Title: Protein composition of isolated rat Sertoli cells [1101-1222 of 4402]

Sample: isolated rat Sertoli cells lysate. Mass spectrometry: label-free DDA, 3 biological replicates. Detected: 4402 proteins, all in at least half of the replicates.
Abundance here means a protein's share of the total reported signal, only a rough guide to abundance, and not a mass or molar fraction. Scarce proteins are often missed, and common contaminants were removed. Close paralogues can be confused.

Ipo7 (Importin 7) [D4AE96]: 150 ppm; Parva (Alpha-parvin) [G3V818]: 150 ppm; Decr1 (2,4-dienoyl-CoA reductase [(3E)-enoyl-CoA-producing], mitochondrial) [Q64591]: 150 ppm; Macroh2a1 (Core histone macro-H2A.1) [Q02874]: 150 ppm; Esyt1 (Extended synaptotagmin-1) [Q9Z1X1]: 150 ppm; Tomm22 (Mitochondrial import receptor subunit TOM22 homolog) [Q75Q41]: 150 ppm; Adprhl2 (ADP-ribosylhydrolase like 2) [B0K017]: 150 ppm; Gpx7 (Glutathione peroxidase) [D3ZQI1]: 150 ppm; Rab5b (RAB5B, member RAS oncogene family) [A1L1J8]: 150 ppm; Abhd11 (Abhydrolase domain-containing 11) [D3ZXK4]: 150 ppm; Eps15l1 (Epidermal growth factor receptor pathway substrate 15-like 1) [A0A0G2QC53]: 150 ppm; Wasl (Actin nucleation-promoting factor WASL) [O08816]: 150 ppm; Cxadr (Coxsackievirus and adenovirus receptor homolog) [Q9R066]: 150 ppm; Uba3 (NEDD8-activating enzyme E1 catalytic subunit) [Q99MI7]: 150 ppm; Cluh (Clustered mitochondria protein homolog) [A0A0U1RRV5]: 150 ppm; Scyl2 (SCY1-like pseudokinase 2) [D4A1Y0]: 150 ppm; Acy1a (Aminoacylase-1A) [Q6AYS7]: 150 ppm; Mybbp1a (Myb-binding protein 1A) [O35821]: 150 ppm; Vapb (Vesicle-associated membrane protein-associated protein B) [Q9Z269]: 150 ppm; Ndufb11 (NADH dehydrogenase (Ubiquinone) 1 beta subcomplex, 11 (Predicted)) [D4A7L4]: 150 ppm; Rtn1 (Reticulon) [M0R608]: 150 ppm; Ilk (Scaffold protein ILK) [Q99J82]: 150 ppm; Xpo5 (Exportin 5) [D3ZQE8]: 150 ppm; Hells (Helicase, lymphoid-specific) [A0A0G2K7M6]: 140 ppm; Psma7 (Proteasome subunit alpha type) [A0A0G2K0W9]: 140 ppm; Dtx3l (Deltex E3 ubiquitin ligase 3L) [D3Z8X6]: 140 ppm; Pgm2l1 (Phosphoglucomutase 2-like 1) [D3Z955]: 140 ppm.
Rps10 (Small ribosomal subunit protein eS10) [P63326]: 140 ppm; Gsta6 (Glutathione S-transferase A6) [Q6AXY0]: 140 ppm; Ndufa6 (NADH dehydrogenase [ubiquinone] 1 alpha subcomplex subunit 6) [D4A3V2]: 140 ppm; Slc25a11 (Mitochondrial 2-oxoglutarate/malate carrier protein) [G3V6H5]: 140 ppm; Mcm2 (DNA helicase) [D3ZP96]: 140 ppm; Nup153 (Nuclear pore complex protein Nup153) [G3V662]: 140 ppm; Adrm1 (Proteasomal ubiquitin receptor ADRM1) [Q9JMB5]: 140 ppm; Cndp2 (Cytosolic non-specific dipeptidase) [Q6Q0N1]: 140 ppm; Ist1 (IST1 homolog) [Q568Z6]: 140 ppm; Ube2l3 (Ube2l3 protein) [B2RZA9]: 140 ppm; Eif2a (Eukaryotic translation initiation factor 2A) [D3ZUV3]: 140 ppm; Baiap2 (BAR/IMD domain-containing adapter protein 2) [Q6GMN2]: 140 ppm; Vcpip1 (Deubiquitinating protein VCPIP1) [Q8CF97]: 140 ppm; Atp6v0a1 (V-type proton ATPase subunit a) [Q2I6B2]: 140 ppm; Hibch (3-hydroxyisobutyryl-CoA hydrolase, mitochondrial) [Q5XIE6]: 140 ppm; Rps7 (RCG62292, isoform CRA_a) [B5DEL9]: 140 ppm; Eif2b4 (Translation initiation factor eIF2B subunit delta) [Q63186]: 140 ppm; Ndufv3 (NADH dehydrogenase (Ubiquinone) flavoprotein 3-like, isoform CRA_a) [G3V644]: 140 ppm; Gm14569 (KIAA1210 homolog) [F1M9V4]: 140 ppm; Gatad2a (GATA zinc finger domain-containing 2A) [G3V8R7]: 140 ppm; Gnas (GNAS complex locus) [B0BMW4]: 140 ppm; Sfxn3 (Sideroflexin-3) [Q9JHY2]: 140 ppm; Golga2 (Golgin subfamily A member 2) [A0A0G2K977]: 140 ppm; Stx7 (Syntaxin-7) [O70257]: 140 ppm; Hnrnpab (Heterogeneous nuclear ribonucleoprotein A/B) [O88311]: 140 ppm; Vasp (Vasodilator-stimulated phosphoprotein) [A0A0G2K9C0]: 140 ppm; Bpnt2 (Golgi-resident adenosine 3',5'-bisphosphate 3'-phosphatase) [D4AD37]: 140 ppm.
Actr3 (Actin-related protein 3) [A0A0G2K1C0]: 140 ppm; Aga (N(4)-(Beta-N-acetylglucosaminyl)-L-asparaginase) [P30919]: 140 ppm; Arhgef7 (Rho guanine nucleotide exchange factor 7) [O55043]: 140 ppm; Anxa4 (Annexin A4) [P55260]: 140 ppm; Sirt2 (NAD-dependent protein deacetylase sirtuin-2) [A0A0G2JWM2]: 140 ppm; Pitpna (Phosphatidylinositol transfer protein alpha isoform) [P16446]: 140 ppm; Ugdh (UDP-glucose 6-dehydrogenase) [G3V6C4]: 130 ppm; Dpysl5 (Dihydropyrimidinase-related protein 5) [Q9JHU0]: 130 ppm; Ptgr1 (Prostaglandin reductase 1) [P97584]: 130 ppm; Nme1 (Nucleoside diphosphate kinase A) [Q05982]: 130 ppm; Ckb (Creatine kinase B-type) [P07335]: 130 ppm; Cdv3 (Protein CDV3 homolog) [A0A0G2K0B0]: 130 ppm; Afdn (Afadin) [O35889]: 130 ppm; Carhsp1 (Calcium-regulated heat stable protein 1) [Q9WU49]: 130 ppm; Dhcr24 (3-beta-hydroxysterol delta 24 reductase) [A1KXK4]: 130 ppm; Acadsb (Short/branched chain-specific acyl-CoA dehydrogenase, mitochondrial) [A0A0A0MY00]: 130 ppm; Spcs3 (Signal peptidase complex subunit 3) [D3ZF12]: 130 ppm; Galns (N-acetylgalactosamine-6-sulfatase) [A0A0G2K4H6]: 130 ppm; Fam169a (Family with sequence similarity 169, member A) [D3ZKX8]: 130 ppm; Ddx46 (Probable ATP-dependent RNA helicase DDX46) [Q62780]: 130 ppm; Papola (Poly (A) polymerase alpha) [D3ZK96]: 130 ppm; Ergic3 (ERGIC and golgi 3) [D3ZU83]: 130 ppm; Gk2 (Glucokinase activity, related sequence 2) [Q68FP7]: 130 ppm; Ppp2r2a (Serine/threonine-protein phosphatase 2A 55 kDa regulatory subunit B alpha isoform) [P36876]: 130 ppm; Rps11 (Small ribosomal subunit protein uS17) [P62282]: 130 ppm; Shmt1 (Serine hydroxymethyltransferase) [Q6TXG7]: 130 ppm; Eml2 (Echinoderm microtubule-associated protein-like 2) [Q6P6T4]: 130 ppm.
Gbp2 (Guanylate-binding protein 2) [Q63663]: 130 ppm; Timm8a1 (Uncharacterized protein) [F1LP21]: 130 ppm; Rab21 (Ras-related protein Rab-21) [Q6AXT5]: 130 ppm; Cbr1 (Carbonyl reductase) [M0R3X6]: 130 ppm; Pex14 (Peroxisomal membrane protein PEX14) [Q642G4]: 130 ppm; Gfm2 (Ribosome-releasing factor 2, mitochondrial) [F1LMZ4]: 130 ppm; Pfdn5 (Prefoldin 5 (Predicted), isoform CRA_a) [B5DFN4]: 130 ppm; Suclg2 (Succinate--CoA ligase) [B1H270]: 130 ppm; Atr (ATR serine/threonine kinase) [D3Z822]: 130 ppm; Col6a1 (Collagen type VI alpha 1 chain) [D3ZUL3]: 130 ppm; Txnrd3 (Thioredoxin reductase 3) [A0A0G2K0G3]: 130 ppm; Rpl19 (Large ribosomal subunit protein eL19) [P84100]: 130 ppm; Nup133 (Nucleoporin 133) [D3Z8B2]: 130 ppm; ATP8 (ATP synthase protein 8) [Q5UAJ5]: 130 ppm; Umps (Uridine monophosphate synthetase) [Q4QQS7]: 130 ppm; Tm9sf4 (Transmembrane 9 superfamily member) [A0A0G2KA25]: 130 ppm; Rock2 (Rho-associated protein kinase) [A0A0G2K5N6]: 130 ppm; Atp5f1e (ATP synthase F(1) complex subunit epsilon, mitochondrial) [P29418]: 130 ppm; Dnaja4 (DnaJ (Hsp40) homolog, subfamily A, member 4) [Q4QR73]: 130 ppm; Rsu1 (Ras suppressor protein 1) [D4A8F2]: 130 ppm; Arf5 (ADP-ribosylation factor 5) [P84083]: 130 ppm; Myo7a (Myosin VIIA) [Q8CJE3]: 130 ppm; Pgk2 (Phosphoglycerate kinase) [Q5XIV1]: 130 ppm; Rps8 (40S ribosomal protein S8) [B2RYR8]: 130 ppm; Zmpste24 (Zinc metallopeptidase STE24) [D4A5K6]: 130 ppm; Lrrc14 (Leucine-rich repeat-containing protein 14) [A0A0G2JUP6]: 130 ppm, detected in 2 of 3; Iqgap2 (IQ motif-containing GTPase-activating protein 2) [F1LW74]: 130 ppm.
Myh14 (Myosin heavy chain 14) [F1LNF0]: 130 ppm; Cnpy2 (Canopy 2 homolog (Zebrafish)) [A0JN30]: 120 ppm; Shcbp1l (SHC-binding and spindle-associated 1-like) [B1H291]: 120 ppm; Plbd2 (Putative phospholipase B-like 2) [Q4QQW8]: 120 ppm; Ptpn9 (Tyrosine-protein phosphatase non-receptor type 9) [A0A0G2K6A2]: 120 ppm; Elavl1 (ELAV-like protein 1) [B5DF91]: 120 ppm; Sf3a1 (Splicing factor 3a, subunit 1) [D3ZQM0]: 120 ppm; Ddx5 (DEAD (Asp-Glu-Ala-Asp) box polypeptide 5) [B6DTP5]: 120 ppm; Pgam1 (Phosphoglycerate mutase 1) [P25113]: 120 ppm; Clpx (ATP-dependent clpX-like chaperone, mitochondrial) [Q5U2U0]: 120 ppm; Herc4 (Probable E3 ubiquitin-protein ligase HERC4) [Q5PQN1]: 120 ppm; Farp1 (FERM, ARHGEF and pleckstrin domain-containing protein 1) [F1LYQ8]: 120 ppm; Hspa1a (Heat shock 70 kDa protein 1A) [P0DMW0]: 120 ppm; Crip2 (Cysteine-rich protein 2) [P36201]: 120 ppm.